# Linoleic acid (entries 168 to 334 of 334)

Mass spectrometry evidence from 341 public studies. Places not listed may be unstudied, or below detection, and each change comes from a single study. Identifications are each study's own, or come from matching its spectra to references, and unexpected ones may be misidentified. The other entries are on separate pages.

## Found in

- urine (Mus musculus with Bacteroides thetaiotaomicron with Collinsella aerofaciens with Eubacterium rectale with Parabacteroides distasonis with Edwardsiella tarda with Clostridium sporogenes) | 1 study
- urine (Mus musculus with Bacteroides thetaiotaomicron) | 1 study
- urine (Mus musculus with Clostridium sporogenes) | 1 study
- blood plasma (Mus musculus with Plasmodium chabaudi) | 1 study
- duodenum (Mus musculus) | 1 study
- cecum (Mus musculus with Escherichia coli) | 1 study
- tumor-infiltrating neutrophils (Mus musculus) | 1 study
- cerebrospinal fluid (Mus musculus) | 1 study
- Fh1fl/fl cells (Mus musculus) | 1 study
- Fh1-/- cells (Mus musculus) | 1 study
- heart ventricle (Mus musculus) | 1 study
- subcutaneous adipose tissue (Mus musculus) | 1 study
- blood CD8+ T cells (Mus musculus) | 1 study
- spleen and lymph node CD8+ T cells (Mus musculus) | 1 study
- peripheral blood mononuclear cells (Mus musculus) | 1 study
- spleen macrophages (Mus musculus) | 1 study
- liver macrophages (Mus musculus) | 1 study
- cultured kidney cells (Mus musculus) | 1 study
- small intestine (Mus musculus) | 1 study
- embryonic liver (Mus musculus) | 1 study
- embryonic cerebrospinal fluid (Mus musculus) | 1 study
- colon mucosa (Mus musculus) | 1 study
- extraocular muscle (Mus musculus) | 1 study
- quadriceps muscle (Mus musculus) | 1 study
- CAR-T cells (Mus musculus) | 1 study
- CD8 CAR-T cells (Mus musculus) | 1 study
- stomach contents (Mus musculus) | 1 study
- proximal small intestine contents (Mus musculus) | 1 study
- mid small intestine contents (Mus musculus) | 1 study
- distal small intestine contents (Mus musculus) | 1 study
- cecal contents (Mus musculus with Tritrichomonas musculis) | 1 study
- cecum (Mus musculus with Tritrichomonas musculis) | 1 study
- blood serum (Mus musculus with Tritrichomonas musculis) | 1 study
- MC38 tumor (Mus musculus) | 1 study
- feces (Mus musculus with Limosilactobacillus reuteri) | 1 study
- spleen (Mus musculus) | 1 study
- bronchoalveolar lavage fluid (Mus musculus) | 1 study
- bone marrow-derived macrophages (Mus musculus with Escherichia coli) | 1 study
- leaf (Ocimum basilicum) | 1 study
- caryopsis (Oryza sativa) | 1 study
- grain (Oryza sativa) | 1 study
- whole plant (Oryza sativa) | 1 study
- flag leaf (Oryza sativa) | 1 study
- leaf (Panicum maximum) | 1 study
- fruit (Phoenix dactylifera) | 1 study
- leaf (Populus tremula x Populus tremuloides) | 1 study
- acorn (Quercus ilex) | 1 study
- leaf (Quercus ilex) | 1 study
- root (Quercus ilex) | 1 study
- duodenum (Rattus norvegicus) | 1 study
- ileum (Rattus norvegicus) | 1 study
- placenta (Rattus norvegicus) | 1 study
- amniotic fluid (Rattus norvegicus) | 1 study
- blood serum (Rattus norvegicus) | 1 study
- esophageal epithelium (Rattus norvegicus) | 1 study
- lung (Rattus norvegicus) | 1 study
- cerebral cortex (Rattus norvegicus) | 1 study
- ovary (Solanum lycopersicum) | 1 study
- fruit (Solanum lycopersicum) | 1 study
- feces (Sus scrofa) | 1 study
- feces (Sus scrofa with Escherichia coli) | 1 study
- liver (Sus scrofa) | 1 study
- blood plasma (Sus scrofa) | 1 study
- blood plasma (Tamiasciurus hudsonicus) | 1 study
- root (Thesium chinense) | 1 study
- haustorium (Thesium chinense) | 1 study
- cultured cells (Toxoplasma gondii) | 1 study
- tachyzoites (Toxoplasma gondii) | 1 study
- cultured cells (Trypanosoma brucei brucei) | 1 study
- tadpole (Xenopus tropicalis) | 1 study
- tail (Xenopus tropicalis) | 1 study
- whole tadpole (Xenopus tropicalis) | 1 study
- endosperm (Zea mays) | 1 study
- leaf (Zea mays) | 1 study
- leaf (Zea mays with Cochliobolus heterostrophus) | 1 study
- shoot (Zea mays) | 1 study
- edible part (Zea mays) | 1 study
- anther (Zea mays) | 1 study
- kernel (Zea mays) | 1 study
- dental plaque (microbial community with Homo sapiens) | 1 study
- feces (microbial community with Canis lupus familiaris) | 1 study
- feces (microbial community with Mus musculus) | 1 study

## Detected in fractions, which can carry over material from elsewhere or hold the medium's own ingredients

- skeletal muscle, mitochondrial matrix (Mus musculus) | 2 studies
- skeletal muscle, extramitochondrial buffer (Mus musculus) | 2 studies
- skeletal muscle, mitochondria (Mus musculus) | 2 studies
- BeWo cells, culture medium (Homo sapiens) | 1 study
- breast milk, fat fraction (Homo sapiens) | 1 study
- erythrocyte culture medium, culture medium (Homo sapiens) | 1 study
- erythrocyte culture medium, culture medium (Homo sapiens with Babesia divergens) | 1 study
- spinal cord, myelin (Mus musculus) | 1 study
- endothelial cells, extracellular vesicles (Mus musculus) | 1 study

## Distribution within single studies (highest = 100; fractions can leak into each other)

- Canis lupus familiaris: duodenum 100, ileum 83, rectum 43, colon 14
- Mus musculus: olfactory bulb 100, cerebral cortex 76, hippocampus 73, basal ganglia 71, down to pons 38

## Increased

- vemurafenib-resistant vs parental — human A375 melanoma cells — 6.6x (n=4)
- albiflorin vs saline, in chronically stressed rats — plasma of adult male Sprague-Dawley rats — 1.5x (n=8)
- immediately after 90-minute run vs before run — plasma of young adult volunteers — 2.3x (n=19)
- 60 min after 90-minute run vs before run — plasma of young adult volunteers — 1.8x (n=19)
- high-fat diet vs low-fat control diet, after meal — blood plasma of rats fed a high-fat diet vs blood plasma of rats fed a low-fat control diet — 2x (n=10)
- scruff stress vs no stress in mdx — blood plasma of adult male C57BL/10 wild-type and mdx mice — 2x (n=8)
- SIV infection (14 days) vs uninfected, both on caloric restriction — plasma of adult rhesus macaques — 2.7x (n=6)
- 16 h fast vs fed, wild type — serum of 15-month-old male mice — 2.7x (n=6)
- 16 h fast vs fed, SIRT1 overexpression — serum of 15-month-old male mice — 1.7x (n=7)
- 4 h fast vs fed, SIRT1 overexpression — serum of 15-month-old male mice — 2.6x (n=7)
- 16 h fast vs fed, SIRT6 overexpression — serum of 15-month-old male mice — 2.1x (n=6)
- 4 h fast vs fed, SIRT6 overexpression — serum of 15-month-old male mice — 2.4x (n=6)
- immediately after race walking vs before exercise — serum of male student race walkers — 2.8x (n=19)
- immediately after race walk vs before race walk — serum of male student race-walking athletes — 3x (n=19)
- HIP human amylin transgenic vs wild type — brain of 1-year-old rats — 3.6x (n=10)
- bleomycin (1 week) vs saline — bronchoalveolar lavage fluid of adult male C57BL/6 mice — 6.2x (n=6)
- bleomycin (2 weeks) vs saline — bronchoalveolar lavage fluid of adult male C57BL/6 mice — 4x (n=6)
- bleomycin (4 weeks) vs saline — bronchoalveolar lavage fluid of adult male C57BL/6 mice — 2.2x (n=6)
- G6pd knockout vs G6pd control — activated splenic naive CD8+ T cells from male C57BL/6J mice, cultured with anti-CD3, anti-CD28 and IL-2 for 24 h — 5.2x (n=3)
- 30 h after C. difficile challenge vs before challenge — cecal content of cefoperazone-treated adult C57BL/6 mice — 5.3x (n=7)
- MMV688776 (0.5 µM, 5 h) vs DMSO — cultured bloodstream-form Trypanosoma brucei brucei strain 427 cells — 8.4x (n=3)
- MMV688796 (0.5 µM, 5 h) vs DMSO — cultured bloodstream-form Trypanosoma brucei brucei strain 427 cells — 16x (n=3)
- MMV688797 (0.5 µM, 5 h) vs DMSO — cultured bloodstream-form Trypanosoma brucei brucei strain 427 cells — 4.9x (n=4)
- MMV688958 (0.5 µM, 5 h) vs DMSO — cultured bloodstream-form Trypanosoma brucei brucei strain 427 cells — 11x (n=4)
- vegan diet vs omnivore diet — stool of healthy adult volunteers — 1.6x (n=8)
- 11 Gy irradiation vs not irradiated, both after saline infusion — stool of mice — 2.4x (n=4)
- age 2 months vs birth — feces of infants and young children — 2.5x (n=40)
- acute lung injury (intratracheal LPS) vs sham — gastrocnemius muscle of 20-month-old male C57Bl6J mice — 1.6x (n=10)
- heat stress at 38°C then return to 28°C vs constant 28°C, mock-inoculated — leaves of 14-day-old maize plants — 3.1x (n=4)
- very high-fat chow vs control chow — liver of adult male C57BL/6N mice — 1.9x (n=8)
- conventional soybean oil diet vs Plenish soybean oil diet — liver of male C57BL/6N mice — 4.4x (n=8)
- Cox10 knockout vs Cox10 floxed control — liver of adult mice with AAV-mediated hepatocyte Cox10 deletion or floxed controls — 3.9x (n=5)
- hyperoxia (>95% O2) vs room air, saline-treated — lungs of adult male C57BL/6 mice — 2x (n=3)
- long-chain triglyceride ketogenic diet vs control diet — A375 human melanoma xenograft tumors in mice — 2x (n=12)
- LCT-MCT ketogenic diet vs control diet — A375 human melanoma xenograft tumors in mice — 1.6x (n=10)
- LCT-MCT ketogenic diet vs control diet — WM3311 human melanoma xenograft tumors in mice — 2.4x (n=9)
- Ldlr knockout vs wild type, both on high cholesterol/high fat diet — thioglycollate-elicited peritoneal macrophages of male mice — 1.7x (n=9)
- Babesia divergens infection vs uninfected — human A+ erythrocyte cultures (pellets) — 1.7x (n=5)
- rotenone and malonate added to 9 uM palmitate vs 9 uM palmitate alone, both at 20 min — extramitochondrial buffer of isolated skeletal muscle mitochondria from C57BL/6J mice — 1.9x (n=5)
- high fat diet vs low fat diet — spinal cord of adult female C57BL/6J mice — 2.3x (n=5)
- ketogenic diet vs low fat diet — spinal cord of adult female C57BL/6J mice — 1.7x (n=5)
- ketogenic diet vs low fat diet — spinal cord of adult female C57BL/6J mice — 2.6x (n=5)
- HbbTh3/+ beta-thalassemia model vs wild type — spleen of aged C57BL/6 mice — 1.6x (n=9)
- Hürthle cell tumor vs normal thyroid — oncocytic (Hürthle cell) thyroid tumor tissue from people vs normal thyroid tissue from people — 1.9x (n=18)

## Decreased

- ranolazine vs no ranolazine in vemurafenib-resistant cells — human A375 melanoma cells — 1.6x (n=4)
- 270 min into clamp vs baseline, in controls — EDTA blood samples from adolescents — 3.2x (n=6)
- 270 min into clamp vs baseline, in PCOS — EDTA blood samples from adolescents — 5x (n=18)
- 120 min after oral glucose load vs fasting, in PCOS — EDTA blood samples from adolescents — 2.8x (n=13)
- 30 min vs 0 min of insulin infusion, early fasting — blood plasma of fasting northern elephant seals — 2.1x (n=5)
- 60 min vs 0 min of insulin infusion, late fasting — blood plasma of fasting northern elephant seals — 7.3x (n=4)
- 60 min after insulin vs before insulin — plasma of northern elephant seal pups fasting 1-2 weeks after weaning — 5.7x (n=4)
- low-dose glucagon infusion 4 h vs before infusion — blood plasma of healthy adults with overweight or obesity — 2.1x (n=11)
- high-dose glucagon infusion 4 h vs before infusion — blood plasma of healthy adults with overweight or obesity — 4.1x (n=10)
- after meal vs before meal, control low-fat diet — blood plasma of rats fed a low-fat control diet — 2.5x (n=10)
- mdx vs wild type, both without stress — blood plasma of adult male C57BL/10 wild-type and mdx mice — 3.1x (n=8)
- sepsis-induced direct ARDS vs non-ARDS controls — serum of human adults — 2x (n=30)
- vancomycin vs placebo, both on high-fat diet — cecal contents of 129S1/SvImJ mice — 4.6x (n=4)
- conventional microbiota vs germ-free — cecal contents of adult male Swiss Webster mice — 2.3x (n=3)
- clindamycin with synbiotic (end of 21-day treatment) vs baseline — feces of healthy adult domestic shorthair research cats — 2.7x (n=7)
- paclitaxel (24 h) vs untreated — human HCT-116 colorectal cancer cells — 1.6x (n=4)
- CHCHD10 S59L/+ knock-in vs wild type — heart of symptomatic mice — 2.2x (n=12)
- 2.0% PEG6000 vs no PEG6000 in wild type — leaves of in vitro cultured hybrid aspen T89 shoots — 1.7x (n=5)
- 38°C vs 28°C growth, mock-inoculated — leaves of 14-day-old maize plants — 8.5x (n=5)
- Plenish high-oleic soybean oil high-fat diet vs coconut oil high-fat diet — liver of male C57BL/6N mice — 2x (n=8)
- maternal Western-style diet vs maternal chow diet — liver of weanling male mice born to dams fed chow or Western-style diet — 4.3x (n=3)
- daytime feeding vs night feeding, collected at ZT11 — liver of adult male C57BL/6 mice — 5.9x (n=3)
- high cholesterol/high fat diet vs normal diet, both wild type — thioglycollate-elicited peritoneal macrophages of male mice — 1.5x (n=9)
- 4 °C without agitation vs 22 °C with agitation, day 14 of storage — donated human platelet concentrates in plasma — 1.6x (n=8)
- monocrotaline with vehicle vs control — right ventricular free wall of adult male rats — 2.5x (n=10)
- postnatal day 90 vs postnatal day 21, in wild type — purified myelin from spinal cord of mice — 2.3x (n=5)
- six-member bacterial community vs germ-free — urine of adult male Swiss Webster mice — 2x (n=3)
- cows with metritis vs matched cows without metritis, on the day of metritis diagnosis — uterine fluid of Holstein dairy cows — 2.7x (n=52)

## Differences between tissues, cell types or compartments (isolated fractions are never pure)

- leaf vs acorn — Quercus ilex — 2.1x higher (n=3)
- root vs leaf — Quercus ilex — 2.3x lower (n=3)